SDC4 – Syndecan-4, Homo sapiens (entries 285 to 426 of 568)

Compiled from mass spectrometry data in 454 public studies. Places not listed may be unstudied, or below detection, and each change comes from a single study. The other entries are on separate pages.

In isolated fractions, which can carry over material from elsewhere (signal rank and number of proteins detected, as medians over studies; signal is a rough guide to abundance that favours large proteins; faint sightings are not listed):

glioblastoma cells, culture medium	no. 350 of 2400 (1 study)
N/TERT keratinocytes, cell surface	no. 380 of 2800 (1 study)
HCC4011 cells, culture medium	no. 210 of 850 (1 study)
MCF-7 cells, extracellular vesicles	no. 340 of 2000 (2 studies, 72 to 610)
HNSCC cell lines, culture medium	no. 420 of 3000 (1 study)
platelets, secretome	no. 330 of 1900 (1 study)
HCT116 cells, culture medium	no. 380 of 2400 (1 study)
C91/PL cells, virions (Homo sapiens with Human T-lymphotropic virus 1)	no. 350 of 2100 (1 study)
T-47D cells, extracellular vesicles	no. 210 of 690 (1 study)
iPSC-derived astrocytes, culture medium	no. 440 of 3100 (1 study)
MDA-MB-231 cells, culture medium	no. 410 of 2700 (3 studies, 97 to 730)
H1975 cells, culture medium	no. 240 of 920 (2 studies, 140 to 340)
cancer-associated fibroblasts, culture medium	no. 510 of 4100 (1 study)
MIA PaCa-2 cells, cell surface	no. 300 of 1300 (1 study)
pancreatic ductal adenocarcinoma cells, secretome	no. 470 of 3100 (1 study)
SK-N-AS cells, plasma membrane	no. 570 of 4400 (1 study)
fibroblasts, culture medium	no. 370 of 1700 (1 study)
A549 cells, early endosomes (Homo sapiens with Influenza A virus)	no. 760 of 7400 (1 study)
virions (Zaire ebolavirus with Homo sapiens)	no. 520 of 3300 (1 study)
1411H cells, culture medium	no. 280 of 990 (1 study)
LS1034 cells, culture medium	no. 700 of 5700 (1 study)
PC-3 cells, extracellular vesicles	no. 430 of 2100 (2 studies, 120 to 750)
MDA-MB-231 cells, membranes	no. 640 of 4300 (1 study)
A549 cells, culture medium	no. 530 of 2900 (2 studies, 93 to 970)
vascular smooth muscle cells, extracellular vesicles	no. 640 of 3900 (1 study)
MOLM-14 cells, extracellular vesicles	no. 560 of 2800 (1 study)
ARPE-19 cells, late endosomes	no. 530 of 2400 (1 study)
PANC-1 cells, extracellular vesicles	no. 550 of 2500 (1 study)
induced pluripotent stem cells, culture medium	no. 450 of 1600 (1 study)
MDA-MB-468 cells, culture medium	no. 580 of 2400 (1 study)
LoVo cells, extracellular vesicles	no. 530 of 2000 (1 study)
SW480 cells, extracellular vesicles	no. 540 of 2000 (1 study)
dental pulp stem cells, culture medium	no. 580 of 2300 (1 study)
AC16 cells, extracellular vesicles	no. 560 of 2000 (1 study)
LNCaP cells, extracellular vesicles	no. 810 of 3800 (1 study)
HCT116 cells, mitochondria	no. 680 of 2700 (1 study)
HUVEC, culture medium	no. 760 of 3100 (1 study)
nasal epithelial cells, mucus	no. 910 of 4000 (1 study)
A549 cells, late endosomes (Homo sapiens with Influenza A virus)	no. 1400 of 7200 (1 study)
bronchial epithelial cells, mucus	no. 1200 of 4000 (1 study)
fibroblasts, organelles (Homo sapiens with Murine respirovirus)	no. 1600 of 6700 (1 study)

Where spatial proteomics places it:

plasma membrane	Flp-In 293 cells, HFFF2 cells, SGBS adipocytes, SGBS preadipocytes
endoplasmic reticulum, including peroxisome	HCC827 cells, U251 cells

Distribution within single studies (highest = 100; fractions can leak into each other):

upper aerodigestive tract cancer cell lines 100, urinary tract cancer cells 76, pleura cancer cell lines 61, ovary cancer cell lines 59, down to haematopoietic and lymphoid cancer cell lines 8
HCC1569 cells 100, BT-549 cells 52, HCC1937 cells 49, HCC1954 cells 39, down to SK-BR-3 cells 19
HCC38 cells 100, BT-20 cells 71, SUM149PT cells 49, HCC1419 cells 46, down to CAL-51 cells 26
HCC2157 cells 100, HCC1937 cells 99, BT-549 cells 58, MDA-MB-231 cells 46, down to MDA-MB-468 cells 28
foreskin fibroblasts 100, induced pluripotent stem cells 28, embryoid bodies 17
foreskin fibroblasts 100, embryonic stem cells 72, embryoid bodies 55
embryoid bodies 100, foreskin fibroblasts 73, embryonic stem cells 53
SU.86.86 cells 100, COR-L24 cells 99, KYSE-270 cells 42, TT cells 16
CAL-33 cells 100, SK-N-AS cells 5, Jurkat cells 3, HEK293T cells 1
U2OS cells 100, RPE1 cells 59, HCT116 cells 36, HEK293T cells 11
Huh7 cells 100, SNU-387 cells 79, HepG2 cells 64, Hep3B cells 50, down to PH5CH hepatocytes 21
HPAC cells 100, PANC-1 cells 98, SW1990 cells 95, Panc 10.05 cells 61, down to AsPC-1 cells 37
Huh7 cells 100, SNU-387 cells 78, HepG2 cells 63, Hep3B cells 50, down to PH5CH-LTm cells 19
fractions of MDA-MB-231 cells: small extracellular vesicles 100, large extracellular vesicles 26, blebbisomes 11, motile vesicles 6

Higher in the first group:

gemcitabine plus JNK-IN-8 vs gemcitabine alone — human A375 melanoma cells — 1.9-fold (n=3)
vemurafenib (24 h) vs untreated — human A375 melanoma cells — 1.8-fold (n=3)
actinomycin D + nutlin-3a vs untreated — human A549 lung carcinoma cells (lysate) — 3.6-fold (n=3)
PR8 wild-type influenza A virus infection vs mock — human A549 cells — 2.7-fold (n=6)
NS1 G184R vs NS1 G184 virus (F103/M106 background) — human A549 cells — 2.6-fold (n=6)
NS1 G184R vs NS1 G184 virus (dsRNA-binding mutant, F103/M106 background) — human A549 cells — 3.4-fold (n=6)
TGF-β1 (2 ng/ml, days 7-13) vs untreated, both at day 13 — primary human alveolar type 2 epithelial cells cultured in decellularized human lung slices (newly synthesized proteins) — 2.3-fold (n=4)
term vs second trimester gestation — extracellular vesicles isolated from human amniotic fluid — 3.7-fold (n=6)
Alzheimer's disease vs age-matched controls — angular gyrus of human brain, sarkosyl-insoluble fraction — 2.3-fold (n=44)
LPS (24 h) vs untreated — differentiated polarized monolayers of human ARPE-19 cells — 1.5-fold (n=3)
SARS-CoV-2 infection vs mock — primary human brain astrocytes cultured from healthy cortical tissue — 1.6-fold (n=3)
HIV-1 and SARS-CoV-2 co-infection vs mock — primary human brain astrocytes cultured from healthy cortical tissue — 1.8-fold (n=3)
CHIR99021 vs untreated — concentrated conditioned medium of human bone marrow-derived multipotent stromal cells cultured in serum-free medium — 1.6-fold (n=4)
TNFa-mix vs untreated — human Caco-2 cells — 2.5-fold (n=6)
STBD1 siRNA knockdown vs control siRNA — human clear cell renal cell carcinoma (ccRCC) cell line cells — 3.3-fold (n=3)
everolimus vs DMSO — CT5-3hTERT cancer-associated fibroblast spheroids — 2.1-fold (n=3)
FBL knockdown vs scrambled control, 96 h — cultured human cells — 1.8-fold (n=3)
STM METTL3 inhibitor vs DMSO — cultured human cells — 1.4-fold (n=4)
3D bioreactor vs 2D plate culture, supermeres — conditioned medium of human DiFi colorectal cancer cells — 3.4-fold (n=3)
embryoid body differentiation vs undifferentiated stem cells — embryoid bodies differentiated from human HS980 embryonic stem cells vs human HS980 embryonic stem cells — 1.8-fold (n=3)
Sendai virus infection vs uninfected — subcellular fractions of human fibroblast cells — 2-fold (n=3)
Sendai virus (6 h) vs uninfected — human fibroblast cells — 2.1-fold (n=2)
Sendai virus (8 h) vs uninfected — human fibroblast cells — 3.8-fold (n=2)
HSV-1 infection 36 h vs 0 h — human gingival fibroblasts cultured in vitro — 1.5-fold (n=3)
5 µM FRB44 vs untreated — patient-derived GNS166 glioma stem cells cultured as adherent neural stem cell cultures — 2.5-fold (n=4)
5 µM FRB56 vs untreated — patient-derived GNS166 glioma stem cells cultured as adherent neural stem cell cultures — 2.2-fold (n=4)
YRDC knockdown vs control knockdown, both in high threonine medium — human GSC456 glioblastoma stem cells — 1.7-fold (n=4)
chloroquine vs untreated — human Hap1 cells — 3.7-fold (n=2)
chloroquine vs untreated, both DDI2 knockout — human Hap1 cells — 2.7-fold (n=2)
EGFR L858R vs GFP, both with wild-type p53 — serum-free conditioned medium of human HBEC3-KT bronchial epithelial cells — 1.5-fold (n=3)
CB039 (24 h) vs DMSO — human HCT-116 colon cancer cells — 1.6-fold (n=4)
CB093 (24 h) vs DMSO — human HCT-116 colon cancer cells — 2-fold (n=4)
auxin-induced UPF1 depletion (24 h) vs DMSO — human HCT116 cells with auxin-inducible degron-tagged UPF1 — 1.7-fold (n=4)
KRAS G12D vs wild-type KRAS expression — human HEK293 Flp-In T-REx cells with tetracycline-induced KRAS-APEX2 fusion — 1.9-fold (n=3)
KRAS G13D vs wild-type KRAS expression — human HEK293 Flp-In T-REx cells with tetracycline-induced KRAS-APEX2 fusion — 1.8-fold (n=3)
hypoxia (1% O2, 1 week) vs normoxia (21% O2) — human HEK293 wild-type cells — 1.7-fold (n=3)
TSPAN3 overexpression vs CD63 overexpression — extracellular vesicles from human HEK-293T cells — 2.6-fold (n=3)
cPDS vs untreated — human HEK293T cells — 4.8-fold (n=5)
serum-free substitute vs fetal bovine serum at seeding, 1 week culture — 3D spheroids of primary human hepatocytes — 1.6-fold (n=4)
simvastatin (25 µM, 48 h) vs vehicle control — human HepG2 cells — quantified only in simvastatin (n=3, technical repeats)
MG132 (from 2 h after infection) vs no MG132, in vaccinia virus infection at 12 h — human HFFF-TERT fibroblasts — 4.6-fold (n=3)
vaccinia virus infection (18 h) vs mock — human HFFF-TERT fibroblasts, cell-surface glycoprotein enrichment — 1.9-fold (n=2)
PHD2 and GSTP1 double knockout vs control — human HT29 colorectal cancer cells — 2.8-fold (n=3)
6 h (S phase) vs 0 h after release from palbociclib arrest — human hTERT-RPE-1 cells synchronised with palbociclib — 1.7-fold (n=2)
10 h (G2) vs 0 h after release from palbociclib arrest — human hTERT-RPE-1 cells synchronised with palbociclib — 1.5-fold (n=2)
1 mM FAC vs untreated — human Huh7 hepatoma cells — 1.7-fold (n=4)
10 mM FAC vs untreated — human Huh7 hepatoma cells — 4.2-fold (n=4)
1 mM FAC with copper vs untreated — human Huh7 hepatoma cells — 2-fold (n=4)
10 mM FAC with copper vs untreated — human Huh7 hepatoma cells — 3.8-fold (n=4)
induced hepatocytes vs iPSCs, both control — induced hepatocytes differentiated from human iPSCs in culture vs human induced pluripotent stem cells — 2.8-fold (n=5)
LPS and flagellin (3 h) vs untreated — preterm infant-derived intestinal epithelial organoid monolayers — 3.3-fold (n=30)
day 17 of differentiation vs day 0 — human induced pluripotent stem cells differentiated into keratinocytes in culture — 2.4-fold (n=5)
LPS (6 h) vs unstimulated — human iPSC-derived macrophages (KOLF2 line) differentiated in culture — 2.5-fold (n=3)
day 4 of differentiation vs day 0 iPSCs — human Ff-I01 iPSCs differentiated into hepatocyte-like cells in 2D culture — 4.3-fold (n=2)
day 7 of differentiation vs day 0 iPSCs — human Ff-I01 iPSCs differentiated into hepatocyte-like cells in 2D culture — 3.1-fold (n=3)
day 9 of differentiation vs day 0 iPSCs — human Ff-I01 iPSCs differentiated into hepatocyte-like cells in 2D culture — 5.3-fold (n=3)
day 11 of differentiation vs day 0 iPSCs — human Ff-I01 iPSCs differentiated into hepatocyte-like cells in 2D culture — 19-fold (n=3); this study has 3 more such comparisons
pitavastatin (24 h) vs DMSO, in BRAF-inhibitor resistant cells — human K029A melanoma cells — 3.9-fold (n=3)
chronic BRAF-inhibitor resistant vs parental, both DMSO-treated — human K029A melanoma cells — 3.1-fold (n=3)
pitavastatin (24 h) vs DMSO, in LacZ-expressing cells — chronically BRAF-inhibitor adapted human K029A melanoma cells — 1.5-fold (n=3)
CDS2 knockout vs control sgRNA — human K562 leukemia cells — 6.4-fold (n=4)
ATP6V1E1 knockdown vs non-targeting control — lysosomes isolated by Lyso-IP from human K562 CRISPRi cells (total lysosomal extract) — 5.7-fold (n=3)
hepatocellular carcinoma tumor vs adjacent non-tumor tissue — liver tissue from patients with hepatocellular carcinoma — 2.7-fold (n=124)
A-83-01 vs no inhibitor, both with TGFb — human LX2 hepatic stellate cells — 1.6-fold (n=3)
STARD7 shRNA knockdown vs control shRNA — human MCF7 breast cancer cells — 2.1-fold (n=3)
cisplatin-resistant vs cisplatin-sensitive — human MDA-MB-231 triple-negative breast cancer cells — 1.8-fold (n=3)
palbociclib (7 days) vs DMSO, in serum-containing medium — human MDA-MB-231 breast cancer cells — 3.2-fold (n=2)
palbociclib (7 days) vs DMSO, serum-free medium for the last 24 h — human MDA-MB-231 breast cancer cells — 1.7-fold (n=3)
doxycycline-induced EWSR1-FLI1 knockdown vs untreated — human MHH-ES-1 Ewing sarcoma cells with doxycycline-inducible EWSR1-FLI1 shRNA — 1.6-fold (n=3)
M1 polarization (LPS + IFN-gamma) vs M2 polarization (IL-4 + IL-13) — in vitro polarized macrophages derived from blood monocytes of healthy donors — quantified only in M1 macrophages (n=3)
wheldone (1 µM, 24 h) vs DMSO — human OV231 ovarian cancer cells — 1.5-fold (n=3)
re-adherent cells vs spheroids — human epithelial ovarian cancer cells — 1.5-fold (n=3)
MEK inhibitor (72 h) vs DMSO — human high-grade serous ovarian cancer cells — 2.7-fold (n=3)
wheldone (1 µM, 24 h) vs DMSO — human OVCAR3 ovarian cancer cells — 2.5-fold (n=3)
RMC-7977 (24 h) vs DMSO — human PANC-1 pancreatic cancer cells — 1.6-fold (n=3)
5 uM brequinar (24 h) vs DMSO — human PaTu-8902 pancreatic cancer cells — 1.8-fold (n=3)
500 nM brequinar (7 days) vs DMSO — human PaTu-8902 pancreatic cancer cells — 1.4-fold (n=3)
5 uM brequinar (7 days) vs DMSO — human PaTu-8902 pancreatic cancer cells — 1.5-fold (n=3)
5 uM brequinar (24 h) vs DMSO — human PaTu-8988T pancreatic cancer cells — 2.8-fold (n=3)
IL-1β priming vs unprimed — conditioned medium of placenta-derived mesenchymal stromal cells from human donors — 4.2-fold (n=3)
olaparib plus abiraterone vs olaparib alone (24 h) — patient-derived organoids from metastatic prostate cancer (line B110L) — 1.5-fold (n=2)
differentiation for 10 days vs undifferentiated, wild type — human SH-SY5Y neuroblastoma cells — 5.1-fold (n=3)
10-fold excess cysteine vs complete medium (24 h) — human SKBR3 cells — 1.7-fold (n=3)
CDS2 knockout vs control sgRNA — human SK-MEL-2 melanoma cells — 1.6-fold (n=4)
500 nM decitabine vs untreated — human SKOV3-IP1 ovarian cancer cells — 1.6-fold (n=3)